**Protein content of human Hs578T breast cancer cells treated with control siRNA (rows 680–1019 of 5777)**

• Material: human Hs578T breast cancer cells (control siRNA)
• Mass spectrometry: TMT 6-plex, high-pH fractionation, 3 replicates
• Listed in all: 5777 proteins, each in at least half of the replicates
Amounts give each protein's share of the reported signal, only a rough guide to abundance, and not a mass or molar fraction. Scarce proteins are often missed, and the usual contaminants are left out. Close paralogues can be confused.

• SEPTIN2	330 ppm
• DLST	330 ppm
• AHNAK2	330 ppm
• PLXNA1	330 ppm
• RRS1	330 ppm
• BANF1	330 ppm
• PSMC1	330 ppm
• CCAR2	330 ppm
• ASNS	320 ppm
• POP1	320 ppm
• STMN1	320 ppm
• PRDX3	320 ppm
• MMP14	320 ppm
• PES1	320 ppm
• TNPO1	320 ppm
• RPL13A	320 ppm
• SMC4	320 ppm
• KHDRBS1	320 ppm
• HUWE1	320 ppm
• SEC24D	320 ppm
• HARS1	320 ppm
• TMPO	320 ppm
• U2AF2	320 ppm
• GART	320 ppm
• PSMA1	320 ppm
• IARS2	320 ppm
• NASP	320 ppm
• TPM2	320 ppm
• IFI16	320 ppm
• PSMA7	320 ppm
• COX4I1	320 ppm
• ABCE1	320 ppm
• PAFAH1B1	320 ppm
• POR	320 ppm
• YWHAB	320 ppm
• TMEM214	310 ppm
• SMARCC2	310 ppm
• HPCAL1	310 ppm
• SARS	310 ppm
• UBTF	310 ppm
• DKC1	310 ppm
• SLC25A11	310 ppm
• PSMC6	310 ppm
• RBM39	310 ppm
• AHCTF1	310 ppm
• SLC25A12	310 ppm
• RRP12	310 ppm
• HMGN2	310 ppm
• L7N2F9 V-SNARE coiled-coil homology domain-containing protein	310 ppm
• TRA2B	310 ppm
• PAICS	310 ppm
• SRSF9	310 ppm
• TUBB6	310 ppm
• UBA2	310 ppm
• ZMPSTE24	310 ppm
• SAFB2	310 ppm
• ARHGDIA	310 ppm
• UACA	310 ppm
• CDH13	310 ppm
• RALA	310 ppm
• FUBP3	310 ppm
• RPA1	310 ppm
• CBX3	310 ppm
• PRRC2C	310 ppm
• CD109	310 ppm
• RAB8A	300 ppm
• H1-2	300 ppm
• DDX46	300 ppm
• ESYT2	300 ppm
• ATP2B1	300 ppm
• DCTN2	300 ppm
• FHL2	300 ppm
• MPRIP	300 ppm
• MRC2	300 ppm
• RPS28	300 ppm
• SCFD1	300 ppm
• ATP5PO	300 ppm
• PALLD	300 ppm
• SH3BP4	300 ppm
• BAG2	300 ppm
• HDGFL2	300 ppm
• TGFBI	300 ppm
• SCRIB	300 ppm
• ABCD3	300 ppm
• RPS16	300 ppm
• LEMD2	300 ppm
• HNRNPA0	300 ppm
• CAPZA1	300 ppm
• SFXN3	300 ppm
• PUF60	300 ppm
• CDC5L	300 ppm
• SEC23A	300 ppm
• EIF3H	300 ppm
• TFAM	300 ppm
• KLC1	300 ppm
• RBMX	300 ppm
• PACSIN2	290 ppm
• RPS25	290 ppm
• TJP1	290 ppm
• PSMA5	290 ppm
• LRRC47	290 ppm
• EMC1	290 ppm
• NUP107	290 ppm
• DHCR24	290 ppm
• RBBP7	290 ppm
• FKBP4	290 ppm
• LOXL2	290 ppm
• FAM98A	290 ppm
• USO1	290 ppm
• GMPS	290 ppm
• ANXA11	290 ppm
• TPX2	290 ppm
• GNG12	290 ppm
• PRDX5	290 ppm
• AHCYL1	290 ppm
• CAPRIN1	290 ppm
• APOL2	290 ppm
• HM13	290 ppm
• TMOD3	290 ppm
• PCYOX1	290 ppm
• GORASP2	290 ppm
• SART1	280 ppm
• CTTN	280 ppm
• SEC62	280 ppm
• RPL27	280 ppm
• PXDN	280 ppm
• DHX30	280 ppm
• NUP153	280 ppm
• CNP	280 ppm
• SLC7A5	280 ppm
• SGPL1	280 ppm
• ECHS1	280 ppm
• FTSJ3	280 ppm
• LAMB2	280 ppm
• CDC42	280 ppm
• RAB23	280 ppm
• GALNT2	280 ppm
• SAP18	280 ppm
• NCLN	280 ppm
• PLXNB2	280 ppm
• MTA2	280 ppm
• AP3B1	280 ppm
• RPS20	280 ppm
• EIF4B	280 ppm
• TPM3	280 ppm
• SPECC1L	280 ppm
• DNAJB1	280 ppm
• HMGB2	280 ppm
• TLN2	280 ppm
• CACYBP	270 ppm
• TICAM2	270 ppm
• CLPTM1	270 ppm
• PSMC4	270 ppm
• RPL28	270 ppm
• ETFA	270 ppm
• SRSF7	270 ppm
• RBM25	270 ppm
• NAA15	270 ppm
• DYNC1LI1	270 ppm
• OSBPL8	270 ppm
• DDX6	270 ppm
• API5	270 ppm
• PRDX6	270 ppm
• PDLIM5	270 ppm
• PSMD11	270 ppm
• EIF3B	270 ppm
• SNX2	270 ppm
• XPO1	270 ppm
• SEC61A1	270 ppm
• AK3	270 ppm
• IGF2BP2	270 ppm
• TBL3	270 ppm
• ATP6V1A	270 ppm
• SUCLA2	270 ppm
• SYNM	270 ppm
• PFKL	270 ppm
• LUC7L2	270 ppm
• ZFR	270 ppm
• TECR	270 ppm
• MOGS	270 ppm
• HK2	270 ppm
• RDX	270 ppm
• TUBB2A	270 ppm
• NAT10	270 ppm
• SLC2A1	270 ppm
• NSUN2	260 ppm
• GTF2I	260 ppm
• UBXN4	260 ppm
• SLTM	260 ppm
• CDH2	260 ppm
• ERAP2	260 ppm
• SRP54	260 ppm
• SNRPB	260 ppm
• RPS14	260 ppm
• TOMM34	260 ppm
• PTK7	260 ppm
• LUZP1	260 ppm
• EIF2A	260 ppm
• SSBP1	260 ppm
• EIF1AX	260 ppm
• REEP5	260 ppm
• PDAP1	260 ppm
• RRP9	260 ppm
• MCM6	260 ppm
• HMGA1	260 ppm
• LSS	260 ppm
• MRPS22	260 ppm
• ACTR1A	260 ppm
• VASP	260 ppm
• MAP1A	260 ppm
• ARPC4	260 ppm
• SPTLC1	250 ppm
• SRRM2	250 ppm
• RBM28	250 ppm
• RTRAF	250 ppm
• RAB14	250 ppm
• IDH3B	250 ppm
• TCEA1	250 ppm
• SNRPA	250 ppm
• CLTA	250 ppm
• AP2A2	250 ppm
• TWF2	250 ppm
• ACTR2	250 ppm
• CDK5RAP3	250 ppm
• AKR1A1	250 ppm
• DNAJB11	250 ppm
• ANP32A	250 ppm
• DOCK7	250 ppm
• MYLK	250 ppm
• CAPN1	250 ppm
• PCBP2	250 ppm
• SPARC	250 ppm
• HSD17B10	250 ppm
• RPS26	250 ppm
• G3BP1	250 ppm
• ITGA3	250 ppm
• RPS7	250 ppm
• ERO1A	250 ppm
• SH3GL1	250 ppm
• ATP6V1B2	250 ppm
• UQCRFS1	250 ppm
• CLPX	250 ppm
• PYCR1	250 ppm
• UAP1	250 ppm
• PRDX4	250 ppm
• SRSF6	250 ppm
• MAPRE1	250 ppm
• MTHFD1L	250 ppm
• PSMD13	240 ppm
• EIF4A2	240 ppm
• DDX23	240 ppm
• FDFT1	240 ppm
• SPCS2	240 ppm
• EIF2AK2	240 ppm
• EIF3G	240 ppm
• TRIM25	240 ppm
• TPT1	240 ppm
• FKBP2	240 ppm
• RPL35A	240 ppm
• CSRP1	240 ppm
• RCC2	240 ppm
• PSMD12	240 ppm
• FAM162A	240 ppm
• ATP6V1E1	240 ppm
• SPAG9	240 ppm
• ERLIN1	240 ppm
• ILK	240 ppm
• PTGES2	240 ppm
• SMCHD1	240 ppm
• KIF23	240 ppm
• IPO7	240 ppm
• RCC1	240 ppm
• SEL1L	230 ppm
• CD59	230 ppm
• VPS35	230 ppm
• SSR3	230 ppm
• CAMK2D	230 ppm
• IDH3A	230 ppm
• NCKAP1	230 ppm
• NPEPPS	230 ppm
• DNAJC11	230 ppm
• ALDH3A2	230 ppm
• PUM3	230 ppm
• HMGCL	230 ppm
• NOC3L	230 ppm
• GNAI3	230 ppm
• NSDHL	230 ppm
• MMUT	230 ppm
• PABPC4	230 ppm
• LRPAP1	230 ppm
• BOP1	230 ppm
• PBXIP1	230 ppm
• MRTO4	230 ppm
• SUN1	230 ppm
• MCM5	230 ppm
• HSDL2	230 ppm
• TRMT10C	230 ppm
• FLOT2	230 ppm
• MCM7	230 ppm
• RAB3GAP2	230 ppm
• SNX9	230 ppm
• RPS27L	230 ppm
• EIF5	230 ppm
• SBDS	230 ppm
• SNW1	230 ppm
• NIBAN2	220 ppm
• RSU1	220 ppm
• MBOAT7	220 ppm
• APEX1	220 ppm
• DYNC1I2	220 ppm
• UGP2	220 ppm
• LASP1	220 ppm
• NFIC	220 ppm
• NHP2L1	220 ppm
• CUL1	220 ppm
• PICALM	220 ppm
• ACADM	220 ppm
• PRP4K	220 ppm
• SRP72	220 ppm
• PPP1R18	220 ppm
• CCAR1	220 ppm
• TXNRD1	220 ppm
• NDUFS1	220 ppm
• SERPINB6	220 ppm
• EIF3D	220 ppm
• MCAM	220 ppm
• ARL8B	220 ppm
• FARSA	220 ppm
• RAB10	220 ppm
• FAT1	220 ppm
• RPS15	220 ppm
• GSTO1	220 ppm
• UBA6	220 ppm
• CHD4	220 ppm
• WDR12	220 ppm
• USP9X	210 ppm
• LARP1	210 ppm
• MCM2	210 ppm
• HMGN1	210 ppm
• CLTB	210 ppm